# Isoleucyl-Phenylalanine

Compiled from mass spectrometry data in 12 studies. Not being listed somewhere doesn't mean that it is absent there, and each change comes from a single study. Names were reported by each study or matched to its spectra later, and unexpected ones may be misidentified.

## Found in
  blood serum (Homo sapiens) | 2 studies
  cultured cells (Eggerthella lenta) | 1 study
  fruit (Eriobotrya japonica) | 1 study
  cultured cells (Fusobacterium nucleatum) | 1 study
  jejunum lumen (Homo sapiens) | 1 study
  intestinal lumen (Homo sapiens) | 1 study
  stool (Homo sapiens) | 1 study
  A549 cells (Homo sapiens) | 1 study
  A549 cells (Homo sapiens with Rickettsia parkeri) | 1 study
  feces (Homo sapiens) | 1 study
  urine (Homo sapiens) | 1 study
  cecal contents (Mus musculus) | 1 study
  cecal contents (Mus musculus with Eggerthella lenta) | 1 study
  large intestine contents (Mus musculus) | 1 study
  large intestine contents (Mus musculus with Eggerthella lenta) | 1 study
  small intestine contents (Mus musculus) | 1 study
  small intestine contents (Mus musculus with Eggerthella lenta) | 1 study
  hepatopancreas (Palaemon serratus) | 1 study

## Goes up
  culture supernatant of Pseudomonas aeruginosa CW41 in a hollow-fiber infection model | ceftolozane/tazobactam 4.5 g/day vs untreated, at 47 h | 1.7x (n=3)
  culture supernatant of Pseudomonas aeruginosa CW41 in a hollow-fiber infection model | ceftolozane/tazobactam 9 g/day vs untreated, at 47 h | 1.8x (n=3)
  fruit of apricot cultivar Chuanzhihong stored at 25 °C | 8 days vs 0 days of storage, water control | 5.5x (n=3)

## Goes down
  anaerobic liquid cultures of Eggerthella lenta (cells and medium) | 48 h vs 6 h of growth in BHI-R medium | 1.7x (n=3)
  anaerobic liquid cultures of Eggerthella lenta (cells and medium) | 48 h vs 6 h of growth in CHG-R medium | 2.2x (n=3)
  anaerobic liquid cultures of Eggerthella lenta (cells and medium) | 48 h vs 6 h of growth in Mega-R medium | 1.9x (n=3)
  anaerobic liquid cultures of Fusobacterium nucleatum (cells and medium) | 48 h vs 6 h of growth in CHG medium | 2.7x (n=3)
  anaerobic liquid cultures of Fusobacterium nucleatum (cells and medium) | 48 h vs 6 h of growth in Mega medium | 3.2x (n=3)